Title: JTV1 gene, isoform CRA_a (JTV1) in Homo sapiens

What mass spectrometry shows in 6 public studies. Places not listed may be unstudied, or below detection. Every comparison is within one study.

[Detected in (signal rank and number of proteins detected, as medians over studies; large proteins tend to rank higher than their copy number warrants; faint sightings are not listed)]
* liver microtissues [no. 700 of 1300 (1 study)]
* hTERT-BJ-5ta fibroblasts [no. 940 of 2300 (1 study)]
* coronary artery smooth muscle cells [no. 1200 of 3600 (2 studies, 940 to 1500)]
* craniopharyngioma [no. 1900 of 5300 (1 study)]
* T2 cells [no. 2000 of 4700 (1 study)]